## Caenorhabditis elegans dig-1 (Mesocentin)

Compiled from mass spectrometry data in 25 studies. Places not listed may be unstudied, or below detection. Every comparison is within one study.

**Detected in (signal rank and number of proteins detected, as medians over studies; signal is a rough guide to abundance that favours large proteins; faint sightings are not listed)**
* young adult; rank 410 of 5200 (2 studies, 140 to 670)
* dauer larva; rank 440 of 3100 (1 study)
* larva; rank 550 of 3300 (1 study)
* whole animal; rank 870 of 4700 (4 studies, 680 to 1200)
* whole organism; rank 1200 of 3800 (7 studies, 140 to 2400)
* L4 larva; rank 1300 of 3800 (2 studies, 1100 to 1400)
* adult worm; rank 950 of 2100 (1 study)
* whole body; rank 1500 of 5100 (8 studies, middle half 1300 to 1800)

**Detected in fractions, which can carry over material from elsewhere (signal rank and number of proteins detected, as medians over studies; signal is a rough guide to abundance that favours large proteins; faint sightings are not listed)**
* whole-animal lysate, soluble fraction; rank 270 of 4000 (1 study)
* whole animal, polysomes; rank 700 of 2900 (1 study)
* L4 larva, mitochondria; rank 1400 of 5900 (1 study)

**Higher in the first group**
* single whole adult Caenorhabditis elegans worms; adult day 10 vs adult day 1: 2.9-fold (n=10)
* single whole adult Caenorhabditis elegans worms; adult day 10 vs adult day 5: 1.9-fold (n=10)
* insoluble fraction of lysate from non-synchronized hsp-17 deletion Caenorhabditis elegans heated at 37 °C; added Sip1 vs no added chaperone: 4.2-fold (n=4)
* whole adult C. elegans worms; day 5 vs day 1 of adulthood, wild type: 1.9-fold (n=4)
* whole adult C. elegans worms; day 15 vs day 1 of adulthood, wild type: 2.2-fold (n=4)
* whole adult Caenorhabditis elegans worms fed E. coli HT115; adult day 12 vs adult day 2, both control RNAi: 2.4-fold (n=5)